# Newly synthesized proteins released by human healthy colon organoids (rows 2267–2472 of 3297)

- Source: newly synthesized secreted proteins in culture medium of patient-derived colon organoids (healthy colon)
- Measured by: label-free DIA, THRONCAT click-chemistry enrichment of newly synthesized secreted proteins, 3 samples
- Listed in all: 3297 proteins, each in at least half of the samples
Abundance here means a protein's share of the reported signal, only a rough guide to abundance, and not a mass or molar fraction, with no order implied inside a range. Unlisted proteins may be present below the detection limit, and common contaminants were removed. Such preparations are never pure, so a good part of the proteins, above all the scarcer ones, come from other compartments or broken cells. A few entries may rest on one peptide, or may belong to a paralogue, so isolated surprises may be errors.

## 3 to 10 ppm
ACBD3 (Golgi resident protein GCP60) [Q9H3P7]: annotated in: Golgi and mitochondrion; ACE2 (Angiotensin-converting enzyme 2) [Q9BYF1]: annotated in: secreted and cell membrane; ACP7 (Acid phosphatase type 7) [Q6ZNF0]: annotated in: secreted; ACTR1A.1; AGA (N(4)-(beta-N-acetylglucosaminyl)-L-asparaginase) [P20933]: annotated in: lysosome; AKR7A2.1; ALDH16A1 (Aldehyde dehydrogenase family 16 member A1) [Q8IZ83]; ANLN (Anillin) [Q9NQW6]: annotated in: nucleus and cytoplasm; AOX1.1; ARHGAP17 (Rho GTPase-activating protein 17) [Q68EM7]: annotated in: membrane and cytoplasm; ARIH1 (E3 ubiquitin-protein ligase ARIH1) [Q9Y4X5]: annotated in: cytoplasm and nucleus; ATP12A.1; ATP5F1C (ATP synthase F(1) complex subunit gamma, mitochondrial) [P36542]: annotated in: mitochondrion; ATP5PD (ATP synthase peripheral stalk subunit d, mitochondrial) [O75947]: annotated in: mitochondrion; ATP6V1C2 (V-type proton ATPase subunit C 2) [Q8NEY4]; ATXN10 (Ataxin-10) [Q9UBB4]: annotated in: cytoplasm and perinuclear region; BACE2 (Beta-secretase 2) [Q9Y5Z0]: annotated in: cell membrane and Golgi; BAG6 (Large proline-rich protein BAG6) [P46379]: annotated in: cytoplasm and cytosol; BAIAP2 (BAR/IMD domain-containing adapter protein 2) [Q9UQB8]: annotated in: cytoplasm and membrane; BAP18; BPNT2 (Golgi-resident adenosine 3',5'-bisphosphate 3'-phosphatase) [Q9NX62]: annotated in: Golgi.
C11orf68 (UPF0696 protein C11orf68) [Q9H3H3]; C1RL (Complement C1r subcomponent-like protein) [Q9NZP8]: annotated in: secreted; CA6 (Carbonic anhydrase 6) [P23280]: annotated in: secreted; CALML4 (Calmodulin-like protein 4) [Q96GE6]: annotated in: cell projection and microvillus; CARS1 (Cysteine--tRNA ligase, cytoplasmic) [P49589]: annotated in: cytoplasm; CASP7 (Caspase-7) [P55210]: annotated in: cytoplasm and cytosol; CAST (Calpastatin) [P20810]; CCAR2 (Cell cycle and apoptosis regulator protein 2) [Q8N163]: annotated in: nucleus and cytoplasm; CCL28 (C-C motif chemokine 28) [Q9NRJ3]: annotated in: secreted; CHAF1B (Chromatin assembly factor 1 subunit B) [Q13112]: annotated in: nucleus and cytoplasm; CHD4 (Chromodomain-helicase-DNA-binding protein 4) [Q14839]: annotated in: nucleus and cytoplasm; CHGB (Secretogranin-1) [P05060]: annotated in: secreted; CHMP1B (Charged multivesicular body protein 1b) [Q7LBR1]: annotated in: cytoplasm and cytosol; CHMP3 (Charged multivesicular body protein 3) [Q9Y3E7]: annotated in: cytoplasm and cytosol; CHURC1 (Protein Churchill) [Q8WUH1]; CLIP1 (CAP-Gly domain-containing linker protein 1) [P30622]: annotated in: cytoplasm and cytoskeleton; COPS2 (COP9 signalosome complex subunit 2) [P61201]: annotated in: cytoplasm and nucleus; COPS5 (COP9 signalosome complex subunit 5) [Q92905]: annotated in: cytoplasm and cytosol; CPD (Carboxypeptidase D) [O75976]: annotated in: cell membrane; CPNE1 (Copine-1) [Q99829]: annotated in: nucleus and cytoplasm; CSNK1A1 (Casein kinase I isoform alpha) [P48729]: annotated in: cytoplasm and cytoskeleton.
CXADR (Coxsackievirus and adenovirus receptor) [P78310]: annotated in: cell membrane and basolateral cell membrane; CYRIA.1; DCAF7 (DDB1- and CUL4-associated factor 7) [P61962]: annotated in: cytoplasm and nucleus; DCPS (m7GpppX diphosphatase) [Q96C86]: annotated in: cytoplasm and nucleus; DCTN1 (Dynactin subunit 1) [Q14203]: annotated in: cytoplasm and cytoskeleton; DDB2 (DNA damage-binding protein 2) [Q92466]: annotated in: nucleus and chromosome; DDX19A.1; DDX21.1; DDX23 (Probable ATP-dependent RNA helicase DDX23) [Q9BUQ8]: annotated in: nucleus and chromosome; DHCR7 (7-dehydrocholesterol reductase) [Q9UBM7]: annotated in: endoplasmic reticulum; DIP2B (Disco-interacting protein 2 homolog B) [Q9P265]: annotated in: cell projection and dendrite; DNAJA2 (DnaJ homolog subfamily A member 2) [O60884]: annotated in: membrane; DNM1 (Dynamin-1) [Q05193]: annotated in: cell membrane and membrane; DNM1L (Dynamin-1-like protein) [O00429]: annotated in: cytoplasm and cytosol; DNM2 (Dynamin-2) [P50570]: annotated in: cytoplasm and cytoskeleton; DPYD (Dihydropyrimidine dehydrogenase [NADP(+)]) [Q12882]: annotated in: cytoplasm; EFHD1 (EF-hand domain-containing protein D1) [Q9BUP0]: annotated in: mitochondrion; EHD4 (EH domain-containing protein 4) [Q9H223]: annotated in: early endosome membrane and recycling endosome membrane; EIF3H (Eukaryotic translation initiation factor 3 subunit H) [O15372]: annotated in: cytoplasm; ENDOD1 (Endonuclease domain-containing 1 protein) [O94919]: annotated in: secreted; ENTPD6 (Ectonucleoside triphosphate diphosphohydrolase 6) [O75354]: annotated in: Golgi and secreted.
EPHA2.1; ETFA (Electron transfer flavoprotein subunit alpha, mitochondrial) [P13804]: annotated in: mitochondrion; EXOSC9 (Exosome complex component RRP45) [Q06265]: annotated in: cytoplasm and nucleus; FABP5.1; FAF1 (FAS-associated factor 1) [Q9UNN5]: annotated in: nucleus; FAHD2A (Oxaloacetate tautomerase FAHD2A, mitochondrial) [Q96GK7]: annotated in: mitochondrion; FLNA.2; FSTL4 (Follistatin-related protein 4) [Q6MZW2]: annotated in: secreted; FUT8 (Alpha-(1,6)-fucosyltransferase) [Q9BYC5]: annotated in: Golgi; GALNT4 (Polypeptide N-acetylgalactosaminyltransferase 4) [Q8N4A0]: annotated in: Golgi; GCA (Grancalcin) [P28676]: annotated in: cytoplasm and cytoplasmic granule membrane; GLTP (Glycolipid transfer protein) [Q9NZD2]: annotated in: cytoplasm; GNPDA2 (Glucosamine-6-phosphate deaminase 2) [Q8TDQ7]: annotated in: cytoplasm; GSK3A.1; GSPT1.1; GSTM1 (Glutathione S-transferase Mu 1) [P09488]: annotated in: cytoplasm; HDAC1.1; HMGB1.2; HNRNPUL1 (Heterogeneous nuclear ribonucleoprotein U-like protein 1) [Q9BUJ2]: annotated in: nucleus; HNRNPUL2 (Heterogeneous nuclear ribonucleoprotein U-like protein 2) [Q1KMD3]: annotated in: nucleus; HS6ST1.2.
HSP90AB2P (Putative heat shock protein HSP 90-beta 2) [Q58FF8]: annotated in: cytoplasm; HYPK (Huntingtin-interacting protein K) [Q9NX55]: annotated in: nucleus and cytoplasm; IMMT (MICOS complex subunit MIC60) [Q16891]: annotated in: mitochondrion; INHBB (Inhibin beta B chain) [P09529]: annotated in: secreted; IRF2BP2 (Interferon regulatory factor 2-binding protein 2) [Q7Z5L9]: annotated in: cytoplasm and nucleus; ISG15 (Ubiquitin-like protein ISG15) [P05161]: annotated in: cytoplasm and secreted; JUN.1; KIF5B (Kinesin-1 heavy chain) [P33176]: annotated in: cytoplasm and cytoskeleton; KIRREL1 (Kin of IRRE-like protein 1) [Q96J84]: annotated in: cell membrane; LONP1 (Lon protease homolog, mitochondrial) [P36776]: annotated in: mitochondrion; LRBA (Lipopolysaccharide-responsive and beige-like anchor protein) [P50851]: annotated in: cell membrane and endoplasmic reticulum; LRRC59 (Leucine-rich repeat-containing protein 59) [Q96AG4]: annotated in: microsome membrane and endoplasmic reticulum; M6PR (Cation-dependent mannose-6-phosphate receptor) [P20645]: annotated in: lysosome; MACF1.2; MAD2L1 (Mitotic spindle assembly checkpoint protein MAD2A) [Q13257]: annotated in: nucleus and chromosome; MANSC1 (MANSC domain-containing protein 1) [Q9H8J5]: annotated in: membrane; MAPK14 (Mitogen-activated protein kinase 14) [Q16539]: annotated in: cytoplasm and nucleus; MBTPS1 (Membrane-bound transcription factor site-1 protease) [Q14703]: annotated in: endoplasmic reticulum and Golgi; MCM5 (DNA replication licensing factor MCM5) [P33992]: annotated in: nucleus and chromosome; MUC13 (Mucin-13) [Q9H3R2]: annotated in: cell membrane and apical cell membrane; MYO6 (Unconventional myosin-VI) [Q9UM54]: annotated in: Golgi and nucleus.
NADSYN1 (Glutamine-dependent NAD(+) synthetase) [Q6IA69]; NCKAP1 (Nck-associated protein 1) [Q9Y2A7]: annotated in: cell membrane and cell projection; NDUFA8 (NADH dehydrogenase [ubiquinone] 1 alpha subcomplex subunit 8) [P51970]: annotated in: mitochondrion; NDUFS1 (NADH-ubiquinone oxidoreductase 75 kDa subunit, mitochondrial) [P28331]: annotated in: mitochondrion; NOLC1 (Nucleolar and coiled-body phosphoprotein 1) [Q14978]: annotated in: nucleus and nucleolus; NPDC1 (Neural proliferation differentiation and control protein 1) [Q9NQX5]: annotated in: membrane; NT5C3A (Cytosolic 5'-nucleotidase 3A) [Q9H0P0]: annotated in: cytoplasm and endoplasmic reticulum; NUDCD3 (NudC domain-containing protein 3) [Q8IVD9]; NUP153 (Nuclear pore complex protein Nup153) [P49790]: annotated in: nucleus and nuclear pore complex; NUP54 (Nucleoporin p54) [Q7Z3B4]: annotated in: nucleus and nuclear pore complex; NUP98 (Nuclear pore complex protein Nup98-Nup96) [P52948]: annotated in: nucleus and nuclear pore complex; OGFR (Opioid growth factor receptor) [Q9NZT2]: annotated in: cytoplasm and nucleus; OLFML3 (Olfactomedin-like protein 3) [Q9NRN5]: annotated in: secreted; OSGEP (tRNA N6-adenosine threonylcarbamoyltransferase) [Q9NPF4]: annotated in: cytoplasm and nucleus; P3H1 (Prolyl 3-hydroxylase 1) [Q32P28]: annotated in: endoplasmic reticulum and secreted; PACSIN2 (Protein kinase C and casein kinase substrate in neurons protein 2) [Q9UNF0]: annotated in: cytoplasm and cytoskeleton; PAPSS1 (Bifunctional 3'-phosphoadenosine 5'-phosphosulfate synthase 1) [O43252]; PARD6B (Partitioning defective 6 homolog beta) [Q9BYG5]: annotated in: cytoplasm and cell membrane; PDXDC1 (Pyridoxal-dependent decarboxylase domain-containing protein 1) [Q6P996]; PGRMC2 (Membrane-associated progesterone receptor component 2) [O15173]: annotated in: membrane and nucleus; PHF5A (PHD finger-like domain-containing protein 5A) [Q7RTV0]: annotated in: nucleus.
POLR2D (DNA-directed RNA polymerase II subunit RPB4) [O15514]: annotated in: nucleus; PPIE.1; PPIF (Peptidyl-prolyl cis-trans isomerase F, mitochondrial) [P30405]: annotated in: mitochondrion; PPIL1 (Peptidyl-prolyl cis-trans isomerase-like 1) [Q9Y3C6]: annotated in: nucleus; PPIL3 (Peptidyl-prolyl cis-trans isomerase-like 3) [Q9H2H8]; PPP1R12A (Protein phosphatase 1 regulatory subunit 12A) [O14974]: annotated in: cytoplasm and cytoskeleton; PPP2R2A.2; PPP3CA.2; PPP6C (Serine/threonine-protein phosphatase 6 catalytic subunit) [O00743]: annotated in: mitochondrion and cytoplasm; PRPF6 (Pre-mRNA-processing factor 6) [O94906]: annotated in: nucleus and nucleoplasm; PRPH (Peripherin) [P41219]: annotated in: cytoplasm and cytoskeleton; PSIP1 (PC4 and SFRS1-interacting protein) [O75475]: annotated in: nucleus; PSMC1 (26S proteasome regulatory subunit 4) [P62191]: annotated in: cytoplasm and nucleus; PSMD1 (26S proteasome non-ATPase regulatory subunit 1) [Q99460]; RAB1A (Ras-related protein Rab-1A) [P62820]: annotated in: Golgi and endoplasmic reticulum; RAB5A (Ras-related protein Rab-5A) [P20339]: annotated in: cell membrane and early endosome membrane; RAB5C (Ras-related protein Rab-5C) [P51148]: annotated in: cell membrane and early endosome membrane; RAB6A.1; RAE1 (mRNA export factor RAE1) [P78406]: annotated in: cytoplasm and nucleus; RANBP3 (Ran-binding protein 3) [Q9H6Z4]: annotated in: cytoplasm and nucleus; RNF149 (E3 ubiquitin-protein ligase RNF149) [Q8NC42]: annotated in: membrane.
RNF181 (E3 ubiquitin-protein ligase RNF181) [Q9P0P0]; RNF25 (E3 ubiquitin-protein ligase RNF25) [Q96BH1]: annotated in: cytoplasm; ROBO1.1; RPL26 (Large ribosomal subunit protein uL24) [P61254]: annotated in: cytoplasm; RPS24 (Small ribosomal subunit protein eS24) [P62847]: annotated in: cytoplasm and nucleus; SAA4 (Serum amyloid A-4 protein) [P35542]: annotated in: secreted; SAP30BP (SAP30-binding protein) [Q9UHR5]: annotated in: nucleus; SCRN1 (Secernin-1) [Q12765]: annotated in: cytoplasm; SEPTIN10.1; SEPTIN14 (Septin-14) [Q6ZU15]: annotated in: cytoplasm and cytoskeleton; SETD7 (Histone-lysine N-methyltransferase SETD7) [Q8WTS6]: annotated in: nucleus and chromosome; SEZ6L2 (Seizure 6-like protein 2) [Q6UXD5]: annotated in: cell membrane and endoplasmic reticulum; SF3A2 (Splicing factor 3A subunit 2) [Q15428]: annotated in: nucleus; SH3GLB2 (Endophilin-B2) [Q9NR46]: annotated in: cytoplasm; SHH (Sonic hedgehog protein) [Q15465]: annotated in: endoplasmic reticulum and Golgi; SHMT2 (Serine hydroxymethyltransferase, mitochondrial) [P34897]: annotated in: mitochondrion and cytoplasm; SLK (STE20-like serine/threonine-protein kinase) [Q9H2G2]: annotated in: cytoplasm; SNRNP40 (U5 small nuclear ribonucleoprotein 40 kDa protein) [Q96DI7]: annotated in: nucleus; SNX5 (Sorting nexin-5) [Q9Y5X3]: annotated in: endosome and early endosome; SRSF10.1; STARD5 (StAR-related lipid transfer protein 5) [Q9NSY2].
STOM (Stomatin) [P27105]: annotated in: cell membrane and cytoplasm; STXBP1 (Syntaxin-binding protein 1) [P61764]: annotated in: cytoplasm and cytosol; SUCLG2 (Succinate--CoA ligase [GDP-forming] subunit beta, mitochondrial) [Q96I99]: annotated in: mitochondrion; SYNE1 (Nesprin-1) [Q8NF91]: annotated in: nucleus and cytoplasm; TATDN1 (Deoxyribonuclease TATDN1) [Q6P1N9]: annotated in: nucleus; TCEA1.1; TDP2 (Tyrosyl-DNA phosphodiesterase 2) [O95551]: annotated in: nucleus and pml body; TESC (Calcineurin B homologous protein 3) [Q96BS2]: annotated in: nucleus and cytoplasm; TGFBR2 (TGF-beta receptor type-2) [P37173]: annotated in: cell membrane and membrane raft; THUMPD1 (THUMP domain-containing protein 1) [Q9NXG2]; TIA1 (Cytotoxic granule associated RNA binding protein TIA1) [P31483]: annotated in: nucleus and cytoplasm; TM9SF4 (Transmembrane 9 superfamily member 4) [Q92544]: annotated in: membrane and Golgi; TMEM40 (Transmembrane protein 40) [Q8WWA1]: annotated in: membrane; TMPO.1; TNFRSF19 (Tumor necrosis factor receptor superfamily member 19) [Q9NS68]: annotated in: membrane; TNPO1 (Transportin-1) [Q92973]: annotated in: cytoplasm and nucleus; TOM1L1 (TOM1-like protein 1) [O75674]: annotated in: Golgi and endosome membrane; TOMM34 (Mitochondrial import receptor subunit TOM34) [Q15785]: annotated in: cytoplasm and mitochondrion; TPX2 (Targeting protein for Xklp2) [Q9ULW0]: annotated in: nucleus and cytoplasm; TSTD1 (Thiosulfate:glutathione sulfurtransferase) [Q8NFU3]: annotated in: cytoplasm and perinuclear region; TXN2 (Thioredoxin, mitochondrial) [Q99757]: annotated in: mitochondrion.
UBFD1 (Ubiquitin domain-containing protein UBFD1) [O14562]; UBL5 (Ubiquitin-like protein 5) [Q9BZL1]: annotated in: cytoplasm and nucleus; UBQLN1 (Ubiquilin-1) [Q9UMX0]: annotated in: cytoplasm and nucleus; UBXN7 (UBX domain-containing protein 7) [O94888]: annotated in: nucleus; USP47 (Ubiquitin carboxyl-terminal hydrolase 47) [Q96K76]: annotated in: cytoplasm; VGF (Neurosecretory protein VGF) [O15240]: annotated in: secreted and cytoplasmic vesicle; VPS18 (Vacuolar protein sorting-associated protein 18 homolog) [Q9P253]: annotated in: late endosome membrane and lysosome; VPS4A (Vacuolar protein sorting-associated protein 4A) [Q9UN37]: annotated in: late endosome membrane and midbody; VSIG2 (V-set and immunoglobulin domain-containing protein 2) [Q96IQ7]: annotated in: membrane; WDFY1 (WD repeat and FYVE domain-containing protein 1) [Q8IWB7]: annotated in: early endosome; WDR43 (WD repeat-containing protein 43) [Q15061]: annotated in: nucleus and nucleolus; WNK1 (Serine/threonine-protein kinase WNK1) [Q9H4A3]: annotated in: cytoplasm and nucleus; XYLT1 (Xylosyltransferase 1) [Q86Y38]: annotated in: Golgi and secreted; ZC3H15 (Zinc finger CCCH domain-containing protein 15) [Q8WU90]: annotated in: cytoplasm and nucleus; ZC3HAV1 (Zinc finger CCCH-type antiviral protein 1) [Q7Z2W4]: annotated in: cytoplasm and nucleus; ZFR (Zinc finger RNA-binding protein) [Q96KR1]: annotated in: nucleus and cytoplasm; ZNF428 (Zinc finger protein 428) [Q96B54].